Title: Tc00.1047053511217.200, Tyrosyl or methionyl-tRNA synthetase, putative, Trypanosoma cruzi

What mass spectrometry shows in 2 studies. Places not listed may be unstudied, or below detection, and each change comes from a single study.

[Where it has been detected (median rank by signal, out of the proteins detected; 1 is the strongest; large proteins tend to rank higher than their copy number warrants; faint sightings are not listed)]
• epimastigotes; rank 220 of 7500 (1 study)
• trypomastigotes; rank 250 of 3400 (1 study)
• amastigotes; rank 310 of 4700 (1 study)
• cultured cells; rank 830 of 1900 (1 study)
• cultured cells; rank 1200 of 1900 (1 study)